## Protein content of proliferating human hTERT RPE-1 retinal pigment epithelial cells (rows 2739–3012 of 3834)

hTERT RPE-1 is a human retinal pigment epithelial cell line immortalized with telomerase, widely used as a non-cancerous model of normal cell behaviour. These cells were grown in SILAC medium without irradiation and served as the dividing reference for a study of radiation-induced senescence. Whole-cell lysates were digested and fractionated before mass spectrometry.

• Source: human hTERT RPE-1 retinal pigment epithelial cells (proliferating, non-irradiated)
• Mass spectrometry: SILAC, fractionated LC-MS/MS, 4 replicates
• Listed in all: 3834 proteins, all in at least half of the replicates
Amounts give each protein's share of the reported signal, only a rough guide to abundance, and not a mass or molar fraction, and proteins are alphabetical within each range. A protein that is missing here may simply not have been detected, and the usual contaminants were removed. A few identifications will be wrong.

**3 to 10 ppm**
gene	accession	description
AAGAB	Q6PD74	Alpha- and gamma-adaptin-binding protein p34
ABI2	Q9NYB9	Abl interactor 2
ACBD6	Q9BR61	Acyl-CoA-binding domain-containing protein 6
ADPRS	Q9NX46	ADP-ribosylhydrolase ARH3
ADRM1	Q16186	Proteasomal ubiquitin receptor ADRM1
AFDN	P55196	Afadin
AIFM2	Q9BRQ8	Ferroptosis suppressor protein 1
AKR1C2	P52895	Aldo-keto reductase family 1 member C2
AKT1S1	Q96B36	Proline-rich AKT1 substrate 1
ALDH4A1	P30038	Delta-1-pyrroline-5-carboxylate dehydrogenase, mitochondrial
ALG2	Q9H553	Alpha-1,3/1,6-mannosyltransferase ALG2
ANKMY2	Q8IV38	Ankyrin repeat and MYND domain-containing protein 2
AP2S1	P53680	AP-2 complex subunit sigma
ARHGAP17	Q68EM7	Rho GTPase-activating protein 17
ARHGEF12	Q9NZN5	Rho guanine nucleotide exchange factor 12
ARK2N	Q96B23	Protein ARK2N
ARMC10	Q8N2F6	Armadillo repeat-containing protein 10
ARMCX3	Q9UH62	Armadillo repeat-containing X-linked protein 3
ASAH1	Q13510	Acid ceramidase
ASH2L	Q9UBL3	Set1/Ash2 histone methyltransferase complex subunit ASH2
ASPSCR1	Q9BZE9	Tether containing UBX domain for GLUT4
ATOX1	O00244	Copper transport protein ATOX1
ATP5MG	O75964	ATP synthase F(0) complex subunit g, mitochondrial
ATP6V1C1	P21283	V-type proton ATPase subunit C 1
AVEN	Q9NQS1	Cell death regulator Aven
BABAM2	Q9NXR7	BRISC and BRCA1-A complex member 2
BCL10	O95999	B-cell lymphoma/leukemia 10
BCR	P11274	Breakpoint cluster region protein
BICD1	Q96G01	Protein bicaudal D homolog 1
BID	P55957	BH3-interacting domain death agonist
BIRC6	Q9NR09	Dual E2 ubiquitin-conjugating enzyme/E3 ubiquitin-protein ligase BIRC6
BOLA2	Q9H3K6	BolA-like protein 2
BYSL	Q13895	Bystin
C1GALT1C1	Q96EU7	C1GALT1-specific chaperone 1
C8orf33	Q9H7E9	UPF0488 protein C8orf33
CANT1	Q8WVQ1	Soluble calcium-activated nucleotidase 1
CCDC32	Q9BV29	Coiled-coil domain-containing protein 32
CD2BP2	O95400	CD2 antigen cytoplasmic tail-binding protein 2
CD46	P15529	Membrane cofactor protein
CD99	P14209	CD99 antigen
CDC23	Q9UJX2	Cell division cycle protein 23 homolog
CDC42EP1	Q00587	Cdc42 effector protein 1
CDH6	P55285	Cadherin-6
CEBPB	P17676	CCAAT/enhancer-binding protein beta
CEMIP2	Q9UHN6	Cell surface hyaluronidase CEMIP2
CFAP36	Q96G28	Cilia- and flagella-associated protein 36
CLPTM1	O96005	Putative lipid scramblase CLPTM1
CLPTM1L	Q96KA5	Lipid scramblase CLPTM1L
COG2	Q14746	Conserved oligomeric Golgi complex subunit 2
COG5	Q9UP83	Conserved oligomeric Golgi complex subunit 5
CPSF3	Q9UKF6	Cleavage and polyadenylation specificity factor subunit 3
CRIM1	Q9NZV1	Cysteine-rich motor neuron 1 protein
CSTF1	Q05048	Cleavage stimulation factor subunit 1
CSTF2T	Q9H0L4	Cleavage stimulation factor subunit 2 tau variant
CTBP1	Q13363	C-terminal-binding protein 1
CTPS2	Q9NRF8	CTP synthase 2
DCK	P27707	Deoxycytidine kinase
DCTN6	O00399	Dynactin subunit 6
DCUN1D1	Q96GG9	DCN1-like protein 1
DDX50	Q9BQ39	ATP-dependent RNA helicase DDX50
DEGS1	O15121	Sphingolipid delta(4)-desaturase DES1
DENND10/DENND10P1	Q8TCE6	DENN domain-containing protein 10
DIDO1	Q9BTC0	Death-inducer obliterator 1
DNAJB2	P25686	DnaJ homolog subfamily B member 2
DNAL1	Q4LDG9	Dynein axonemal light chain 1
DNASE1L1	P49184	Deoxyribonuclease-1-like 1
DNER	Q8NFT8	Delta and Notch-like epidermal growth factor-related receptor
DPP7	Q9UHL4	Dipeptidyl peptidase 2
DR1	Q01658	Protein Dr1
EIF2AK4	Q9P2K8	eIF-2-alpha kinase GCN2
EIF2D	P41214	Eukaryotic translation initiation factor 2D
ELP3	Q9H9T3	Elongator complex protein 3
ENC1	O14682	Ectoderm-neural cortex protein 1
ERLEC1	Q96DZ1	Endoplasmic reticulum lectin 1
FAR1	Q8WVX9	Fatty acyl-CoA reductase 1
FBXO7	Q9Y3I1	F-box only protein 7
FDXR	P22570	NADPH:adrenodoxin oxidoreductase, mitochondrial
FHL3	Q13643	Four and a half LIM domains protein 3
FIP1L1	Q6UN15	Pre-mRNA 3'-end-processing factor FIP1
FYTTD1	Q96QD9	UAP56-interacting factor
GABPA	Q06546	GA-binding protein alpha chain
GCLC	P48506	Glutamate--cysteine ligase catalytic subunit
GDE1	Q9NZC3	Glycerophosphodiester phosphodiesterase 1
GID8	Q9NWU2	Glucose-induced degradation protein 8 homolog
GLTP	Q9NZD2	Glycolipid transfer protein
GMPR	P36959	GMP reductase 1
GNL3L	Q9NVN8	Guanine nucleotide-binding protein-like 3-like protein
GPAT3	Q53EU6	Glycerol-3-phosphate acyltransferase 3
GPKOW	Q92917	G-patch domain and KOW motifs-containing protein
GRN	P28799	Progranulin
H6PD	O95479	GDH/6PGL endoplasmic bifunctional protein
HDGFL3	Q9Y3E1	Hepatoma-derived growth factor-related protein 3
HGH1	Q9BTY7	Protein HGH1 homolog
HIF1AN	Q9NWT6	Hypoxia-inducible factor 1-alpha inhibitor
HS2ST1	Q7LGA3	Heparan sulfate 2-O-sulfotransferase 1
IDI1/IDI2	Q13907	Isopentenyl-diphosphate Delta-isomerase 1
IGF2BP1	Q9NZI8	Insulin-like growth factor 2 mRNA-binding protein 1
IMP4	Q96G21	U3 small nucleolar ribonucleoprotein protein IMP4
IRF2BP1	Q8IU81	Interferon regulatory factor 2-binding protein 1
ITM2B	Q9Y287	Integral membrane protein 2B
ITPRIP	Q8IWB1	Inositol 1,4,5-trisphosphate receptor-interacting protein
KATNAL1	Q9BW62	Katanin p60 ATPase-containing subunit A-like 1
KCNMA1	J3KQ16	Calcium-activated potassium channel subunit alpha-1
KIF3A	Q9Y496	Kinesin-like protein KIF3A
KRR1	Q13601	KRR1 small subunit processome component homolog
LAMB2	P55268	Laminin subunit beta-2
LAMTOR1	Q6IAA8	Ragulator complex protein LAMTOR1
LIG4	P49917	DNA ligase 4
LLGL1	Q15334	Lethal(2) giant larvae protein homolog 1
LRCH4	O75427	Leucine-rich repeat and calponin homology domain-containing protein 4
LSM6	P62312	U6 snRNA-associated Sm-like protein LSm6
LSM7	Q9UK45	U6 snRNA-associated Sm-like protein LSm7
MAD1L1	Q9Y6D9	Mitotic spindle assembly checkpoint protein MAD1
MAN2B2	Q9Y2E5	Epididymis-specific alpha-mannosidase
MAP2	P11137	Microtubule-associated protein 2
MAPK3	P27361	Mitogen-activated protein kinase 3
MAPRE2	Q15555	Microtubule-associated protein RP/EB family member 2
MARK2	Q7KZI7	Serine/threonine-protein kinase MARK2
MCU	Q8NE86	Calcium uniporter protein, mitochondrial
METTL1	Q9UBP6	tRNA (guanine-N(7)-)-methyltransferase
MIB1	Q86YT6	E3 ubiquitin-protein ligase MIB1
MICAL1	Q8TDZ2	[F-actin]-monooxygenase MICAL1
MICU2	Q8IYU8	Calcium uptake protein 2, mitochondrial
MID1	O15344	E3 ubiquitin-protein ligase Midline-1
MIOS	Q9NXC5	GATOR2 complex protein MIOS
MMAB	Q96EY8	Corrinoid adenosyltransferase MMAB
MMP2	P08253	72 kDa type IV collagenase
MPI	P34949	Mannose-6-phosphate isomerase
MRPL10	Q7Z7H8	Large ribosomal subunit protein uL10m
MRPL11	Q9Y3B7	Large ribosomal subunit protein uL11m
MRPL19	P49406	Large ribosomal subunit protein bL19m
MRPL24	Q96A35	Large ribosomal subunit protein uL24m
MRPL41	Q8IXM3	Large ribosomal subunit protein mL41
MRPL45	Q9BRJ2	Large ribosomal subunit protein mL45
MRPS18A	Q9NVS2	Large ribosomal subunit protein mL66
MRPS6	P82932	Small ribosomal subunit protein bS6m
MSTO1	Q9BUK6	Protein misato homolog 1
MTA1	Q13330	Metastasis-associated protein MTA1
MTHFD2	P13995	Bifunctional methylenetetrahydrofolate dehydrogenase/cyclohydrolase, mitochondrial
MVK	Q03426	Mevalonate kinase
MYH11	P35749	Myosin-11
NACC1	Q96RE7	Nucleus accumbens-associated protein 1
NAGLU	P54802	Alpha-N-acetylglucosaminidase
NCOA7	Q8NI08	Nuclear receptor coactivator 7
NDE1/NDEL1	Q9NXR1	Nuclear distribution protein nudE homolog 1
NDUFS4	O43181	NADH dehydrogenase [ubiquinone] iron-sulfur protein 4, mitochondrial
NFKBIB	Q15653	NF-kappa-B inhibitor beta
NMD3	Q96D46	60S ribosomal export protein NMD3
NMT1	P30419	Glycylpeptide N-tetradecanoyltransferase 1
NOC2L	Q9Y3T9	Nucleolar complex protein 2 homolog
NOC4L	Q9BVI4	Nucleolar complex protein 4 homolog
NR2F2/NR2F1	P24468	COUP transcription factor 2
NTM	Q9P121	Neurotrimin
NUDT2	P50583	Bis(5'-nucleosyl)-tetraphosphatase [asymmetrical]
NUDT21	O43809	Cleavage and polyadenylation specificity factor subunit 5
NUDT9	Q9BW91	ADP-ribose pyrophosphatase, mitochondrial
NUP62	P37198	Nuclear pore glycoprotein p62
OCRL	Q01968	Inositol polyphosphate 5-phosphatase OCRL
PAPPA	Q13219	Pappalysin-1
PDCD4	Q53EL6	Programmed cell death protein 4
PDE1C	Q14123	Dual specificity calcium/calmodulin-dependent 3',5'-cyclic nucleotide phosphodiesterase 1C
PEF1	Q9UBV8	Peflin
PEG10	Q86TG7	Retrotransposon-derived protein PEG10
PHB2	Q99623	Prohibitin-2
PHLDB2	Q86SQ0	Pleckstrin homology-like domain family B member 2
PIGT	Q969N2	GPI-anchor transamidase component PIGT
PIK3C2A	O00443	Phosphatidylinositol 4-phosphate 3-kinase C2 domain-containing subunit alpha
PITHD1	Q9GZP4	PITH domain-containing protein 1
PLEKHO2	Q8TD55	Pleckstrin homology domain-containing family O member 2
PLK1	P53350	Serine/threonine-protein kinase PLK1
PODXL	O00592	Podocalyxin
POGLUT2	Q6UW63	Protein O-glucosyltransferase 2
POLA1	P09884	DNA polymerase alpha catalytic subunit
POLD1	P28340	DNA polymerase delta catalytic subunit
POLR2D	O15514	DNA-directed RNA polymerase II subunit RPB4
PPIG	Q13427	Peptidyl-prolyl cis-trans isomerase G
PPIL1	Q9Y3C6	Peptidyl-prolyl cis-trans isomerase-like 1
PPP1R8	Q12972	Nuclear inhibitor of protein phosphatase 1
PPP6C	O00743	Serine/threonine-protein phosphatase 6 catalytic subunit
PPP6R1	Q9UPN7	Serine/threonine-protein phosphatase 6 regulatory subunit 1
PRKAA1	Q13131	5'-AMP-activated protein kinase catalytic subunit alpha-1
PRORP	O15091	Mitochondrial ribonuclease P catalytic subunit
PTDSS1	P48651	Phosphatidylserine synthase 1
PTPRJ	Q12913	Receptor-type tyrosine-protein phosphatase eta
PTX3	P26022	Pentraxin-related protein PTX3
PUS1	Q9Y606	Pseudouridylate synthase 1 homolog
QSOX1	O00391	Sulfhydryl oxidase 1
RAB23	Q9ULC3	Ras-related protein Rab-23
RABEP1	Q15276	Rab GTPase-binding effector protein 1
RACGAP1	Q9H0H5	Rac GTPase-activating protein 1
RANBP1	P43487	Ran-specific GTPase-activating protein
RASA3	Q14644	Ras GTPase-activating protein 3
RASAL2	Q9UJF2	Ras GTPase-activating protein nGAP
RBCK1	Q9BYM8	RanBP-type and C3HC4-type zinc finger-containing protein 1
RBM34	P42696	RNA-binding protein 34
RIF1	Q5UIP0	Telomere-associated protein RIF1
RNASEH2A	O75792	Ribonuclease H2 subunit A
RNF14	Q9UBS8	E3 ubiquitin-protein ligase RNF14
RNF214	Q8ND24	RING finger protein 214
RP2	O75695	Protein XRP2
RPA3	P35244	Replication protein A 14 kDa subunit
RPL35	P42766	Large ribosomal subunit protein uL29
RPRD1B	Q9NQG5	Regulation of nuclear pre-mRNA domain-containing protein 1B
RPS6KA4	O75676	Ribosomal protein S6 kinase alpha-4
SAP30BP	Q9UHR5	SAP30-binding protein
SAR1B	Q9Y6B6	Small COPII coat GTPase SAR1B
SCAMP2	O15127	Secretory carrier-associated membrane protein 2
SDC1	P18827	Syndecan-1
SDF2L1	Q9HCN8	Stromal cell-derived factor 2-like protein 1
SELENOO	Q9BVL4	Protein adenylyltransferase SelO, mitochondrial
SERPINE2	P07093	Glia-derived nexin
SF3B5	Q9BWJ5	Splicing factor 3B subunit 5
SHTN1	A0MZ66	Shootin-1
SIN3A	Q96ST3	Paired amphipathic helix protein Sin3a
SIRPA	P78324	Tyrosine-protein phosphatase non-receptor type substrate 1
SIRT2	Q8IXJ6	NAD-dependent protein deacetylase sirtuin-2
SLC39A14	Q15043	Metal cation symporter ZIP14
SLC4A2	P04920	Anion exchange protein 2
SLFN5	Q08AF3	Schlafen family member 5
SMG9	Q9H0W8	Nonsense-mediated mRNA decay factor SMG9
SNAP23	O00161	Synaptosomal-associated protein 23
SNRNP40	Q96DI7	U5 small nuclear ribonucleoprotein 40 kDa protein
SNRPD3	P62318	Small nuclear ribonucleoprotein Sm D3
SNTB2	Q13425	Beta-2-syntrophin
SOAT1	P35610	Sterol O-acyltransferase 1
SORT1	Q99523	Sortilin
SPAG5	Q96R06	Sperm-associated antigen 5
SPECC1	Q5M775	Cytospin-B
SPR	P35270	Sepiapterin reductase
STING1	Q86WV6	Stimulator of interferon genes protein
STRN4	Q9NRL3	Striatin-4
SUMO4	Q6EEV6	Small ubiquitin-related modifier 4
SYMPK	Q92797	Symplekin
SYNM	O15061	Synemin
TAB1	Q15750	TGF-beta-activated kinase 1 and MAP3K7-binding protein 1
TACO1	Q9BSH4	Translational activator of cytochrome c oxidase 1
TANC1	Q9C0D5	Protein TANC1
TAP1	Q03518	Antigen peptide transporter 1
TCP11L1	Q9NUJ3	T-complex protein 11-like protein 1
TEX264	Q9Y6I9	Testis-expressed protein 264
TLE3	Q04726	Transducin-like enhancer protein 3
TMEM87A	Q8NBN3	Transmembrane protein 87A
TOM1L2	Q6ZVM7	TOM1-like protein 2
TRADD	Q15628	Tumor necrosis factor receptor type 1-associated DEATH domain protein
TRAPPC1	Q9Y5R8	Trafficking protein particle complex subunit 1
TRAPPC5	Q8IUR0	Trafficking protein particle complex subunit 5
TRAPPC6B	Q86SZ2	Trafficking protein particle complex subunit 6B
TRIM56	Q9BRZ2	E3 ubiquitin-protein ligase TRIM56
TRMT6	Q9UJA5	tRNA (adenine(58)-N(1))-methyltransferase non-catalytic subunit TRM6
TSPAN14	Q8NG11	Tetraspanin-14
TTC27	Q6P3X3	Tetratricopeptide repeat protein 27
TTYH3	Q9C0H2	Protein tweety homolog 3
UBE2N/UBE2NL	P61088	Ubiquitin-conjugating enzyme E2 N
UGCG	Q16739	Ceramide glucosyltransferase
UHRF2	Q96PU4	E3 ubiquitin-protein ligase UHRF2
UPP1	Q16831	Uridine phosphorylase 1
URI1	O94763	Unconventional prefoldin RPB5 interactor 1
USP39	Q53GS9	Ubiquitin carboxyl-terminal hydrolase 39
UTP14A	Q9BVJ6	U3 small nucleolar RNA-associated protein 14 homolog A
VAC14	Q08AM6	Protein VAC14 homolog
VCPIP1	Q96JH7	Deubiquitinating protein VCPIP1
VPS16	Q9H269	Vacuolar protein sorting-associated protein 16 homolog
VPS33B	Q9H267	Vacuolar protein sorting-associated protein 33B
VPS37B	Q9H9H4	Vacuolar protein sorting-associated protein 37B
VPS41	P49754	Vacuolar protein sorting-associated protein 41 homolog
VPS51	Q9UID3	Vacuolar protein sorting-associated protein 51 homolog
WASF2	Q9Y6W5	Actin-binding protein WASF2
WDR3	Q9UNX4	WD repeat-containing protein 3
WDR37	Q9Y2I8	WD repeat-containing protein 37
XPNPEP3	Q9NQH7	Xaa-Pro aminopeptidase 3
YRDC	Q86U90	Threonylcarbamoyl-AMP synthase
ZC2HC1A	Q96GY0	Zinc finger C2HC domain-containing protein 1A
ZFPL1	O95159	Zinc finger protein-like 1
ZNF622	Q969S3	Cytoplasmic 60S subunit biogenesis factor ZNF622